SGTB, Small glutamine-rich tetratricopeptide repeat-containing protein beta, Homo sapiens (entries 1 to 192 of 384)

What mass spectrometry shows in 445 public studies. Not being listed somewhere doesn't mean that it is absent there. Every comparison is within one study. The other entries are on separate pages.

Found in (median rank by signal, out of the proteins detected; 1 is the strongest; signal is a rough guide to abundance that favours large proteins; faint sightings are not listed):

motor cortex: #710 of 3000 (1 study)
temporal cortex: #1000 of 4800 (2 studies, 1000 to 1100)
hippocampus: #1000 of 4100 (3 studies, 1000 to 1200)
prefrontal cortex: #1200 of 5100 (2 studies, 920 to 1400)
amygdala: #710 of 1700 (1 study)
cholangiocytes: #1500 of 7500 (1 study)
dorsolateral prefrontal cortex: #1000 of 2800 (1 study)
HEK293T cells (Homo sapiens with Severe acute respiratory syndrome coronavirus 2): #1400 of 5200 (1 study)
substantia nigra: #1400 of 4800 (3 studies, 900 to 1600)
cerebral cortex: #1500 of 5500 (5 studies, 880 to 3400)
premotor cortex: #1200 of 3700 (1 study)
NB1 cells: #1900 of 8300 (2 studies, 1800 to 2000)
double-positive cells: #1600 of 5800 (1 study)
frontal cortex: #1200 of 3500 (6 studies, 650 to 2100)
sensorimotor cortex: #1200 of 3200 (1 study)
hippocampal graft (Homo sapiens with Mus musculus): #1900 of 7600 (1 study)
neurons: #1700 of 5800 (1 study)
iPSC-derived dopaminergic neurons: #2100 of 8800 (1 study)
middle temporal gyrus: #1300 of 3200 (1 study)
telencephalic organoids: #1800 of 5900 (1 study)
occipital cortex: #1500 of 3800 (1 study)
HFFF2 cells: #2000 of 6700 (1 study)
parietal cortex: #1500 of 3700 (1 study)
naive T cells: #1900 of 5400 (1 study)
aortic smooth muscle cells: #1900 of 5300 (1 study)
HEK293 Flp-In cells: #2400 of 8400 (1 study)
KCNR cells: #2400 of 8700 (1 study)
macrophages: #1600 of 3900 (1 study)
THP-1 macrophages: #1500 of 3200 (5 studies, 1100 to 2500)
T cells: #1500 of 3000 (3 studies, 1300 to 2200)
H1299 cells: #2300 of 7300 (3 studies, 2100 to 2800)
tumor-associated macrophages: #1800 of 4700 (2 studies, 1600 to 2100)
neural progenitor cells: #2200 of 6700 (2 studies, 2100 to 2400)
circulating osteoprogenitor cells: #1500 of 2900 (1 study)
iPSC-derived neuronal cells: #2400 of 7600 (1 study)
neuroepithelial stem cells: #1600 of 3200 (1 study)
cerebellum: #1700 of 3800 (3 studies, 1500 to 2400)
iPSC-derived astrocytes (Homo sapiens with JC polyomavirus): #2500 of 7600 (1 study)
HMEC-1 cells: #1700 of 3300 (1 study)
iPSC-derived midbrain dopaminergic neurons: #2400 of 6800 (2 studies, 1900 to 2800)
myotubes: #2000 of 4800 (1 study)
glioma stem cells: #2700 of 8500 (2 studies, 1800 to 3500)
skin-derived mast cells: #1800 of 4100 (1 study)
dermal fibroblasts: #2200 of 5700 (8 studies, middle half 1700 to 3700)
white matter: #1700 of 3600 (3 studies, 1600 to 2000)
monocyte-derived macrophages: #2200 of 5700 (6 studies, 1400 to 3100)
iPSC-derived macrophages: #2100 of 5300 (3 studies, 1700 to 5100)
memory T cells: #2200 of 5500 (1 study)
monocyte-derived mature dendritic cells (Homo sapiens with Human alphaherpesvirus 1): #1900 of 3900 (1 study)
monocyte-derived mature dendritic cells (Homo sapiens with Human alphaherpesvirus 2): #1900 of 3900 (1 study)
HEK293 cells: #2500 of 6800 (34 studies, middle half 2000 to 3400)
MRC-5 cells (Homo sapiens with Simian adenovirus Y25 with Severe acute respiratory syndrome coronavirus 2): #2300 of 5900 (1 study)
monocyte-derived mature dendritic cells: #1900 of 3900 (1 study)
mature monocyte-derived dendritic cells (Homo sapiens with human herpesvirus 2): #1900 of 3800 (1 study)
cancer-associated fibroblasts: #2500 of 6400 (1 study)
MRC-5 cells: #2100 of 4700 (2 studies, 1600 to 2600)
synovial fibroblasts: #2000 of 4100 (2 studies, 800 to 3200)
MEL202 R625G-DEG cells: #2800 of 7900 (1 study)
SK-OV-3 cells: #2100 of 4400 (2 studies, 1800 to 2400)
Flp-In 293 cells: #2800 of 7700 (1 study)
Mast97 cells: #3100 of 8700 (1 study)
HFF-1 cells: #2800 of 7200 (2 studies, 2300 to 3400)
T-REx-293 cells: #2800 of 7100 (2 studies, 2600 to 3000)
neutrophils: #1800 of 3100 (4 studies, 830 to 2100)
monocytes: #2000 of 3400 (2 studies, 1300 to 2600)
NT2-D1 cells: #2300 of 4800 (1 study)
BE(2)-C cells: #2900 of 7400 (1 study)
NCI-H2030 cells: #2600 of 5600 (2 studies, 1900 to 3200)
cardiac fibroblasts: #2200 of 3900 (1 study)
LX-2 cells: #2900 of 7300 (2 studies, 2800 to 3000)
mature monocyte-derived dendritic cells (Homo sapiens with human herpesvirus 1): #2100 of 3800 (1 study)
bone marrow mesenchymal stromal cells: #2600 of 5800 (1 study)
colon: #2400 of 4800 (1 study)
coronary artery smooth muscle cells: #2100 of 3600 (2 studies, 2000 to 2100)
skin fibroblasts: #2300 of 4500 (6 studies, 1800 to 3100)
olfactory bulb: #1800 of 2700 (1 study)
IMR-90 cells: #3100 of 7500 (1 study)
regulatory T cells: #2000 of 3100 (1 study)
Ewing sarcoma cells: #3000 of 7300 (1 study)
HEK293T cells: #2800 of 6300 (30 studies, middle half 2300 to 3300)
adipose-derived stem cells: #2000 of 3100 (1 study)
dentate gyrus: #2500 of 4900 (1 study)
iPSC-derived neurons: #3100 of 7500 (2 studies, 1400 to 4800)
brainstem: #2300 of 4000 (1 study)
SUM159PT cells: #2800 of 6000 (4 studies, 1500 to 3700)
foreskin fibroblasts: #3100 of 7200 (1 study)
T24 cells: #3200 of 7700 (2 studies, 2400 to 4000)
H4 neuroglioma cells: #2200 of 3500 (1 study)
colon cancer cells: #2900 of 6100 (1 study)
HFFF2 cells (Homo sapiens with Human betaherpesvirus 5): #3000 of 6800 (1 study)
gingival fibroblasts (Homo sapiens with Human alphaherpesvirus 1): #2700 of 5200 (1 study)
brain: #2600 of 5100 (3 studies, 1800 to 3900)
QBI-293 cells: #3100 of 7000 (1 study)
peripheral blood mononuclear cells: #3000 of 6300 (3 studies, 2000 to 3800)
AC16 cells: #3000 of 6500 (2 studies, 2700 to 3300)
HUVEC: #3500 of 8500 (3 studies, 3100 to 4700)
conventional CD4+ T cells: #2100 of 3000 (1 study)
LP-1 cells: #3400 of 8100 (1 study)
MAST109 cells: #3600 of 8700 (1 study)
BT-549 cells: #2800 of 5400 (2 studies, 1600 to 4100)
pleura: #2900 of 5500 (1 study)
DU145 cells: #3000 of 6200 (2 studies, 2700 to 3400)
mesenchymal stem cells: #3200 of 6900 (2 studies, 2700 to 3700)
fibroblasts (Homo sapiens with Murine respirovirus): #3300 of 7300 (1 study)
platelets: #2400 of 3800 (2 studies, 2300 to 2500)
lung microvascular endothelial cells: #2600 of 4600 (1 study)
liver endothelial cells: #3600 of 8400 (1 study)
lymphoma cell lines: #3800 of 9100 (1 study)
blood platelets: #2400 of 3700 (2 studies, 2100 to 2700)
temporal lobe: #2400 of 3800 (1 study)
microglia: #3400 of 7200 (1 study)
stem cell-derived islets: #2700 of 4700 (1 study)
cerebral organoids: #3400 of 7200 (4 studies, 1300 to 3900)
HGEK-16 gingival keratinocytes (Homo sapiens with Aggregatibacter actinomycetemcomitans): #2300 of 3300 (1 study)
HaCaT cells (Homo sapiens with Human alphaherpesvirus 1): #3000 of 5800 (1 study)
iPSC-derived retinal pigment epithelium: #3500 of 7600 (1 study)
melanoma cells: #3400 of 7400 (1 study)
blood neutrophils: #2500 of 4000 (3 studies, 1500 to 2700)
fibroblasts: #3300 of 6800 (5 studies, 1700 to 5200)
Huh7 cells: #3800 of 9000 (4 studies, 2700 to 4400)
blood outgrowth endothelial cells: #3700 of 8300 (1 study)
medulloblastoma: #3500 of 7700 (2 studies, 3200 to 3900)
induced neurons: #3300 of 6700 (4 studies, 1800 to 4400)
keratinocytes: #2900 of 4900 (1 study)
U2OS cells: #3400 of 7000 (10 studies, middle half 2700 to 4700)
A549 cells (Homo sapiens with Influenza A virus): #3500 of 7300 (2 studies, 3300 to 3700)
HFFF-TERT fibroblasts (Homo sapiens with human cytomegalovirus): #3500 of 7300 (1 study)
synovial membrane: #3400 of 7000 (1 study)
dental pulp stem cells: #2700 of 4400 (1 study)
BJ-5ta cells: #3300 of 6400 (1 study)
SH-SY5Y cells: #3700 of 8100 (8 studies, middle half 3200 to 4200)
mature monocyte-derived dendritic cells: #2600 of 3800 (1 study)
cardiac endothelial cells: #3800 of 8400 (1 study)
anterior lens capsule: #3100 of 5500 (1 study)
pluripotent stem cell-derived neurons: #2700 of 4100 (1 study)
SW480 cells: #3900 of 8500 (3 studies, 3800 to 5000)
U-937 cells: #2700 of 4000 (2 studies, 2500 to 2800)
HAP1 cells: #3600 of 7400 (6 studies, 3200 to 5100)
MD55A3 cells: #3700 of 7700 (1 study)
iPSC-derived neural cells: #3800 of 8300 (1 study)
kidney tubular epithelial cells: #4100 of 9200 (1 study)
endothelial colony forming cells: #3900 of 8300 (1 study)
SKOV3-IP1 cells: #3400 of 6300 (1 study)
aortic endothelial cells: #3900 of 8600 (1 study)
lung endothelial cells: #4000 of 8500 (1 study)
medulloblastoma tumor: #3900 of 8300 (1 study)
MEG-01 cells: #3700 of 7300 (2 studies, 3300 to 4100)
limbal epithelial stem cells: #2800 of 4100 (1 study)
lentoid bodies: #4100 of 8700 (1 study)
neural stem cells: #4000 of 8400 (2 studies, 3300 to 4800)
SK-MEL-2 cells: #3600 of 6600 (1 study)
HFFF-TERT fibroblasts (Homo sapiens with Human betaherpesvirus 5): #3700 of 7000 (2 studies, 3500 to 3800)
cortical organoids: #3100 of 4900 (3 studies, 3000 to 3300)
ES-2 cells: #3100 of 4800 (1 study)
Jurkat cells: #3700 of 6700 (8 studies, middle half 3400 to 4200)
brain endothelial cells: #4100 of 8500 (1 study)
articular chondrocytes: #3800 of 7200 (1 study)
K562 cells: #3800 of 7000 (10 studies, middle half 3500 to 4400)
CD4+ CAR-T cells: #3200 of 5100 (1 study)
SK-MEL-239 cells: #3100 of 4700 (1 study)
A549 cells: #3900 of 7300 (14 studies, middle half 3400 to 4300)
Flp-In T-REx 293 cells: #4200 of 8300 (1 study)
umbilical vein endothelial cells: #3500 of 5900 (2 studies, 3400 to 3600)
THP-1 cells: #3600 of 6200 (5 studies, 2600 to 4400)
PC-3 cells: #4100 of 7700 (2 studies, 2400 to 5700)
CD4+CCR6+ T cells: #3300 of 5000 (1 study)
liver sinusoidal endothelial cells: #3900 of 6800 (1 study)
induced pluripotent stem cells: #4200 of 8000 (7 studies, 3800 to 5500)
T-ALL cells: #4100 of 7500 (1 study)
ARPE-19 cells: #4300 of 8300 (1 study)
kidney endothelial cells: #4400 of 8500 (1 study)
OVCAR-8 cells: #3700 of 6000 (1 study)
HCT116 cells: #4000 of 7000 (12 studies, middle half 3800 to 4500)
H4 cells: #3400 of 5100 (1 study)
PSN1 cells: #4500 of 8900 (1 study)
LPS141 cells: #3900 of 6600 (1 study)
dermal microvascular endothelial cells: #3900 of 6700 (2 studies, 3400 to 4500)
AGS cells: #3900 of 6500 (2 studies, 3500 to 4300)
VL-17A cells: #3800 of 6100 (1 study)
SNU-423 cells: #4000 of 6600 (1 study)
pancreatic neuroendocrine neoplasm: #4100 of 7000 (1 study)
H460 cells: #4000 of 6500 (1 study)
GSC456 glioblastoma stem cells: #4100 of 7000 (1 study)
NALM-6 cells: #4400 of 8100 (1 study)
PANC-1 cells: #4500 of 8200 (2 studies, 3900 to 5000)
SaOS-2 cells: #3600 of 5400 (2 studies, 2400 to 4800)
HepG2 cells: #4300 of 7500 (8 studies, middle half 4000 to 4700)
DAOY cells: #4200 of 7000 (1 study)
SK-MEL-28 cells: #5200 of 11000 (1 study)
hTERT RPE-1 cells: #4400 of 7800 (2 studies)
mesangial cells: #4200 of 6800 (1 study)
JHOC-5 cells: #4200 of 6900 (2 studies, 3100 to 5200)